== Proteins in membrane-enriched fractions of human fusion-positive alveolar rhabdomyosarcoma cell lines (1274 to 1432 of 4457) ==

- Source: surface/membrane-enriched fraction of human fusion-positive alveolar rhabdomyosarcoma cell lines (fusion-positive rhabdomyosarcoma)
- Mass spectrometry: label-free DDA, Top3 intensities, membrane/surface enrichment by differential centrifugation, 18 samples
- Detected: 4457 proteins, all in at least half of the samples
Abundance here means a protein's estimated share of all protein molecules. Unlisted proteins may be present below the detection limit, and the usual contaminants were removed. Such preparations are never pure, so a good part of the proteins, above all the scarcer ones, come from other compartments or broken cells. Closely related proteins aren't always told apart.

1274. MCU – Calcium uniporter protein, mitochondrial | 67 ppm, known location: mitochondrion
1275. DEGS1 – Sphingolipid delta(4)-desaturase DES1 | 67 ppm, seen in 17 of 18, known location: mitochondrion and endoplasmic reticulum
1276. RARS1 – Arginine--tRNA ligase, cytoplasmic | 67 ppm, known location: cytoplasm and cytosol
1277. EIF2B3 – Translation initiation factor eIF2B subunit gamma | 67 ppm, known location: cytoplasm and cytosol
1278. FXR2 – RNA-binding protein FXR2 | 67 ppm, known location: cytoplasm and cytoplasmic ribonucleoprotein granule
1279. MANEA – Glycoprotein endo-alpha-1,2-mannosidase | 67 ppm, seen in 16 of 18, known location: Golgi
1280. EXOSC10 – Exosome complex component 10 | 67 ppm, known location: cytoplasm and nucleus
1281. NCOA5 – Nuclear receptor coactivator 5 | 67 ppm, seen in 17 of 18, known location: nucleus
1282. SV2A – Synaptic vesicle glycoprotein 2A | 67 ppm, seen in 17 of 18, known location: presynapse and cytoplasmic vesicle
1283. SEC61A1 – Protein transport protein Sec61 subunit alpha isoform 1 | 67 ppm, known location: endoplasmic reticulum
1284. RAD50 – DNA repair protein RAD50 | 67 ppm, known location: nucleus and chromosome
1285. BNIP1 – Vesicle transport protein SEC20 | 67 ppm, known location: endoplasmic reticulum and mitochondrion
1286. TMX4 – Thioredoxin-related transmembrane protein 4 | 67 ppm, seen in 15 of 18, known location: nucleus and endoplasmic reticulum
1287. SLC27A4 – Long-chain fatty acid transport protein 4 | 67 ppm, known location: endoplasmic reticulum
1288. NUP210 – Nuclear pore membrane glycoprotein 210 | 66 ppm, seen in 15 of 18, known location: nucleus and nuclear pore complex
1289. UBE2J1 – Ubiquitin-conjugating enzyme E2 J1 | 66 ppm, known location: endoplasmic reticulum
1290. DAGLB – Diacylglycerol lipase-beta | 66 ppm, known location: cell membrane
1291. PRRC2A – Protein PRRC2A | 66 ppm, known location: cytoplasm and nucleus
1292. SLC38A1 – Sodium-coupled neutral amino acid symporter 1 | 66 ppm, seen in 15 of 18, known location: cell membrane
1293. ATP6V1G1 – V-type proton ATPase subunit G 1 | 66 ppm, known location: apical cell membrane
1294. GNL1 – Guanine nucleotide-binding protein-like 1 | 66 ppm
1295. LSM14B – Protein LSM14 homolog B | 66 ppm, known location: cytoplasm and cytoplasmic ribonucleoprotein granule
1296. PLOD1 – Procollagen-lysine,2-oxoglutarate 5-dioxygenase 1 | 65 ppm, seen in 17 of 18, known location: rough endoplasmic reticulum membrane
1297. DCAF1 – DDB1- and CUL4-associated factor 1 | 65 ppm, known location: cytoplasm and nucleus
1298. GTPBP1 – GTP-binding protein 1 | 65 ppm, known location: cytoplasm
1299. ITM2B – Integral membrane protein 2B | 65 ppm, known location: Golgi and cell membrane
1300. SF3B6 – Splicing factor 3B subunit 6 | 65 ppm, known location: nucleus
1301. DHX30 – ATP-dependent RNA helicase DHX30 | 65 ppm, known location: cytoplasm and mitochondrion
1302. AP1M1 – AP-1 complex subunit mu-1 | 65 ppm, known location: Golgi and cytoplasmic vesicle
1303. CD82 – CD82 antigen | 65 ppm, seen in 14 of 18, known location: cell membrane and cytoplasmic vesicle
1304. HUWE1 – E3 ubiquitin-protein ligase HUWE1 | 65 ppm, known location: cytoplasm and nucleus
1305. TXLNA – Alpha-taxilin | 65 ppm, seen in 17 of 18
1306. RRAGB – Ras-related GTP-binding protein B | 65 ppm, known location: cytoplasm and lysosome
1307. IGF1R – Insulin-like growth factor 1 receptor | 65 ppm, seen in 15 of 18, known location: cell membrane
1308. COPZ1 – Coatomer subunit zeta-1 | 65 ppm, known location: cytoplasm and Golgi
1309. ANXA4 – Annexin A4 | 64 ppm, seen in 13 of 18, known location: zymogen granule membrane
1310. ABHD16A – Phosphatidylserine lipase ABHD16A | 64 ppm, known location: membrane
1311. BCCIP – BRCA2 and CDKN1A-interacting protein | 64 ppm, known location: nucleus and cytoplasm
1312. GAPVD1 – GTPase-activating protein and VPS9 domain-containing protein 1 | 64 ppm, known location: membrane and endosome
1313. PTDSS1 – Phosphatidylserine synthase 1 | 64 ppm, seen in 15 of 18, known location: endoplasmic reticulum
1314. GALNT16 – Polypeptide N-acetylgalactosaminyltransferase 16 | 63 ppm, known location: Golgi
1315. PSMD13 – 26S proteasome non-ATPase regulatory subunit 13 | 63 ppm
1316. CDH2 – Cadherin-2 | 63 ppm, seen in 15 of 18, known location: cell membrane and sarcolemma
1317. DDX10 – Probable ATP-dependent RNA helicase DDX10 | 63 ppm, known location: cytoplasm and nucleus
1318. IARS1 – Isoleucine--tRNA ligase, cytoplasmic | 63 ppm, known location: cytoplasm and cytosol
1319. TSPAN9 – Tetraspanin-9 | 63 ppm, seen in 15 of 18, known location: membrane
1320. CHCHD2/CHCHD2P9 – Coiled-coil-helix-coiled-coil-helix domain-containing protein 2 | 63 ppm, known location: nucleus and mitochondrion
1321. UBE4A – Ubiquitin conjugation factor E4 A | 62 ppm, known location: cytoplasm
1322. WBP11 – WW domain-binding protein 11 | 62 ppm, known location: nucleus and cytoplasm
1323. PRKRA – Interferon-inducible double-stranded RNA-dependent protein kinase activator A | 62 ppm, known location: cytoplasm and perinuclear region
1324. KPNA3 – Importin subunit alpha-4 | 62 ppm, known location: cytoplasm and nucleus
1325. LIN7C – Protein lin-7 homolog C | 62 ppm, known location: cell membrane and basolateral cell membrane
1326. EI24 – Etoposide-induced protein 2.4 homolog | 62 ppm, seen in 17 of 18, known location: nucleus and cytoplasm
1327. CD59 – CD59 glycoprotein | 62 ppm, known location: cell membrane and secreted
1328. CXADR – Coxsackievirus and adenovirus receptor | 62 ppm, seen in 16 of 18, known location: cell membrane and basolateral cell membrane
1329. RIC8A – Chaperone Ric-8A | 62 ppm, known location: cytoplasm and cell cortex
1330. LAPTM4A – Lysosomal-associated transmembrane protein 4A | 62 ppm, known location: endomembrane system
1331. CSTF1 – Cleavage stimulation factor subunit 1 | 62 ppm, known location: nucleus
1332. RALB – Ras-related protein Ral-B | 62 ppm, seen in 17 of 18, known location: cell membrane and midbody
1333. SLC25A10 – Mitochondrial dicarboxylate carrier | 61 ppm, known location: mitochondrion
1334. SLC25A22 – Mitochondrial glutamate carrier 1 | 61 ppm, known location: mitochondrion
1335. NOC4L – Nucleolar complex protein 4 homolog | 61 ppm, known location: nucleus and nucleolus
1336. ADGRE5 – Adhesion G protein-coupled receptor E5 | 61 ppm, seen in 17 of 18, known location: cell membrane and secreted
1337. SPTLC2 – Serine palmitoyltransferase 2 | 61 ppm, known location: endoplasmic reticulum
1338. NDUFS1 – NADH-ubiquinone oxidoreductase 75 kDa subunit, mitochondrial | 61 ppm, known location: mitochondrion
1339. NUP153 – Nuclear pore complex protein Nup153 | 61 ppm, known location: nucleus and nuclear pore complex
1340. ALDOA – Fructose-bisphosphate aldolase A | 61 ppm, known location: cytoplasm and myofibril
1341. PALM – Paralemmin-1 | 61 ppm, seen in 15 of 18, known location: cell membrane and cell projection
1342. KARS1 – Lysine--tRNA ligase | 61 ppm, known location: cytoplasm and cytosol
1343. ARHGEF7 – Rho guanine nucleotide exchange factor 7 | 61 ppm, seen in 17 of 18, known location: cell junction and focal adhesion
1344. TMEM214 – Transmembrane protein 214 | 61 ppm, known location: endoplasmic reticulum
1345. CDC73 – Parafibromin | 61 ppm, known location: nucleus
1346. UFL1 – E3 UFM1-protein ligase 1 | 61 ppm, known location: endoplasmic reticulum and cytoplasm
1347. PAICS – Bifunctional phosphoribosylaminoimidazole carboxylase/phosphoribosylaminoimidazole succinocarboxamide synthetase | 60 ppm
1348. YWHAH – 14-3-3 protein eta | 60 ppm
1349. TMED5 – Transmembrane emp24 domain-containing protein 5 | 60 ppm, known location: endoplasmic reticulum and Golgi
1350. RBM28 – RNA-binding protein 28 | 60 ppm, known location: nucleus and nucleolus
1351. ECI2 – Enoyl-CoA delta isomerase 2 | 60 ppm, known location: mitochondrion and peroxisome
1352. RTRAF – RNA transcription, translation and transport factor protein | 60 ppm, seen in 17 of 18, known location: nucleus and cytoplasm
1353. PDS5B – Sister chromatid cohesion protein PDS5 homolog B | 60 ppm, known location: nucleus
1354. EDC3 – Enhancer of mRNA-decapping protein 3 | 60 ppm, seen in 17 of 18, known location: cytoplasm and p-body
1355. BCS1L – Mitochondrial chaperone BCS1 | 60 ppm, seen in 16 of 18, known location: mitochondrion
1356. BET1 – BET1 homolog | 59 ppm, known location: endoplasmic reticulum and Golgi
1357. MTA1 – Metastasis-associated protein MTA1 | 59 ppm, known location: nucleus and cytoplasm
1358. PRKAR1A – cAMP-dependent protein kinase type I-alpha regulatory subunit | 59 ppm, known location: cell membrane
1359. CIRBP – Cold-inducible RNA-binding protein | 59 ppm, seen in 14 of 18, known location: nucleus and nucleoplasm
1360. COPS7B – COP9 signalosome complex subunit 7b | 59 ppm, known location: cytoplasm and nucleus
1361. LARP4 – La-related protein 4 | 59 ppm, known location: cytoplasm and stress granule
1362. NDC1 – Nucleoporin NDC1 | 59 ppm, known location: nucleus and nuclear pore complex
1363. GLT8D1 – Glycosyltransferase 8 domain-containing protein 1 | 59 ppm, seen in 17 of 18, known location: membrane
1364. C1GALT1C1 – C1GALT1-specific chaperone 1 | 59 ppm, known location: membrane
1365. LMBRD2 – G-protein coupled receptor-associated protein LMBRD2 | 59 ppm, known location: cell membrane
1366. SLC35F6 – Solute carrier family 35 member F6 | 59 ppm, known location: mitochondrion and lysosome
1367. SNU13 – NHP2-like protein 1 | 59 ppm, known location: nucleus and nucleolus
1368. MAP7D1 – MAP7 domain-containing protein 1 | 59 ppm, known location: cytoplasm and cytoskeleton
1369. PURB – Transcriptional regulator protein Pur-beta | 59 ppm, seen in 15 of 18, known location: nucleus
1370. EIF1AX – Eukaryotic translation initiation factor 1A, X-chromosomal | 59 ppm, seen in 17 of 18, known location: cytoplasm
1371. MPDU1 – Mannose-P-dolichol utilization defect 1 protein | 59 ppm, known location: membrane
1372. CAMLG – Guided entry of tail-anchored proteins factor CAMLG | 59 ppm, known location: endoplasmic reticulum
1373. MRPL4 – Large ribosomal subunit protein uL4m | 59 ppm, known location: mitochondrion
1374. EXOSC6 – Exosome complex component MTR3 | 59 ppm, known location: cytoplasm and nucleus
1375. MTOR – Serine/threonine-protein kinase mTOR | 59 ppm, known location: lysosome and endoplasmic reticulum
1376. RPRD1B – Regulation of nuclear pre-mRNA domain-containing protein 1B | 58 ppm, known location: nucleus
1377. GNG12 – Guanine nucleotide-binding protein G(I)/G(S)/G(O) subunit gamma-12 | 58 ppm, known location: cell membrane
1378. PNPLA6 – Patatin-like phospholipase domain-containing protein 6 | 58 ppm, known location: endoplasmic reticulum
1379. PSMD14 – 26S proteasome non-ATPase regulatory subunit 14 | 58 ppm
1380. SQLE – Squalene monooxygenase | 58 ppm, seen in 14 of 18, known location: microsome membrane and endoplasmic reticulum
1381. RAB2B – Ras-related protein Rab-2B | 58 ppm, known location: cell membrane and endoplasmic reticulum
1382. ABCC1 – Multidrug resistance-associated protein 1 | 58 ppm, seen in 17 of 18, known location: cell membrane and basolateral cell membrane
1383. TXNDC5 – Thioredoxin domain-containing protein 5 | 58 ppm, seen in 15 of 18, known location: endoplasmic reticulum
1384. PSMB1 – Proteasome subunit beta type-1 | 58 ppm, known location: cytoplasm and nucleus
1385. SPG21 – Maspardin | 58 ppm, known location: cytoplasm and cytosol
1386. CLCN6 – H(+)/Cl(-) exchange transporter 6 | 58 ppm, seen in 15 of 18, known location: late endosome membrane
1387. CAPZB – F-actin-capping protein subunit beta | 58 ppm, known location: cytoplasm and cytoskeleton
1388. SRSF9 – Serine/arginine-rich splicing factor 9 | 58 ppm, seen in 16 of 18, known location: nucleus
1389. IST1 – IST1 homolog | 58 ppm, known location: cytoplasmic vesicle and cytoplasm
1390. ZDHHC13 – Palmitoyltransferase ZDHHC13 | 58 ppm, known location: Golgi and cytoplasmic vesicle membrane
1391. PRRC2C – Protein PRRC2C | 57 ppm, seen in 17 of 18, known location: cytoplasm and stress granule
1392. PALLD – Palladin | 57 ppm, seen in 14 of 18, known location: cytoplasm and cytoskeleton
1393. SEC61G – Protein transport protein Sec61 subunit gamma | 57 ppm, known location: endoplasmic reticulum
1394. TTI1 – TELO2-interacting protein 1 homolog | 57 ppm, known location: cytoplasm
1395. EIF4H – Eukaryotic translation initiation factor 4H | 57 ppm, seen in 16 of 18, known location: cytoplasm and perinuclear region
1396. GPD2 – Glycerol-3-phosphate dehydrogenase, mitochondrial | 57 ppm, known location: mitochondrion
1397. YIF1A – Protein YIF1A | 57 ppm, known location: endoplasmic reticulum and Golgi
1398. CNN2 – Calponin-2 | 57 ppm, seen in 17 of 18
1399. SUB1 – Activated RNA polymerase II transcriptional coactivator p15 | 57 ppm, known location: nucleus
1400. SGCD – Delta-sarcoglycan | 57 ppm, known location: cell membrane and sarcolemma
1401. GEMIN4 – Gem-associated protein 4 | 57 ppm, known location: cytoplasm and nucleus
1402. GLIPR2 – Golgi-associated plant pathogenesis-related protein 1 | 57 ppm, known location: Golgi
1403. RRP1 – Ribosomal RNA processing protein 1 homolog A | 57 ppm, known location: nucleus and nucleolus
1404. FLII – Protein flightless-1 homolog | 57 ppm, known location: nucleus and cytoplasm
1405. TBL3 – Transducin beta-like protein 3 | 57 ppm, seen in 17 of 18, known location: nucleus and nucleolus
1406. LARS1 – Leucine--tRNA ligase, cytoplasmic | 57 ppm, known location: cytoplasm
1407. RGPD3 – RanBP2-like and GRIP domain-containing protein 3 | 56 ppm, seen in 17 of 18
1408. VAC14 – Protein VAC14 homolog | 56 ppm, seen in 17 of 18, known location: endosome membrane and microsome membrane
1409. YTHDF1 – YTH domain-containing family protein 1 | 56 ppm, known location: cytoplasm and p-body
1410. PSMD2 – 26S proteasome non-ATPase regulatory subunit 2 | 56 ppm
1411. DNAJC7 – DnaJ homolog subfamily C member 7 | 56 ppm, known location: cytoplasm and nucleus
1412. MRPL15 – Large ribosomal subunit protein uL15m | 56 ppm, known location: mitochondrion
1413. TMEM30A – Cell cycle control protein 50A | 56 ppm, known location: membrane and cell membrane
1414. RABGAP1 – Rab GTPase-activating protein 1 | 56 ppm, known location: cytoplasm and cytosol
1415. RPA1 – Replication protein A 70 kDa DNA-binding subunit | 56 ppm, known location: nucleus and pml body
1416. AQR – RNA helicase aquarius | 56 ppm, seen in 17 of 18, known location: nucleus and nucleoplasm
1417. RAP2C – Ras-related protein Rap-2c | 56 ppm, known location: cytoplasm and recycling endosome membrane
1418. DPM1 – Dolichol-phosphate mannosyltransferase subunit 1 | 56 ppm, known location: endoplasmic reticulum
1419. CEMIP2 – Cell surface hyaluronidase CEMIP2 | 55 ppm, known location: cell membrane
1420. COG1 – Conserved oligomeric Golgi complex subunit 1 | 55 ppm, known location: Golgi
1421. HSD17B7 – 3-keto-steroid reductase/17-beta-hydroxysteroid dehydrogenase 7 | 55 ppm, known location: endoplasmic reticulum
1422. WDR12 – Ribosome biogenesis protein WDR12 | 55 ppm, known location: nucleus and nucleolus
1423. PIGT – GPI-anchor transamidase component PIGT | 55 ppm, known location: endoplasmic reticulum
1424. UGCG – Ceramide glucosyltransferase | 55 ppm, known location: Golgi
1425. NDUFB6 – NADH dehydrogenase [ubiquinone] 1 beta subcomplex subunit 6 | 55 ppm, seen in 17 of 18, known location: mitochondrion
1426. POLD2 – DNA polymerase delta subunit 2 | 55 ppm, seen in 17 of 18, known location: nucleus
1427. ABHD17B – Alpha/beta hydrolase domain-containing protein 17B | 55 ppm, known location: cell membrane and recycling endosome membrane
1428. MRPS7 – Small ribosomal subunit protein uS7m | 55 ppm, known location: mitochondrion
1429. TSG101 – Tumor susceptibility gene 101 protein | 55 ppm, known location: cytoplasm and early endosome membrane
1430. KIRREL1 – Kin of IRRE-like protein 1 | 55 ppm, seen in 15 of 18, known location: cell membrane
1431. ELAVL2/ELAVL4 – ELAV-like protein 2 | 54 ppm
1432. NUP88 – Nuclear pore complex protein Nup88 | 54 ppm, known location: nucleus and nuclear pore complex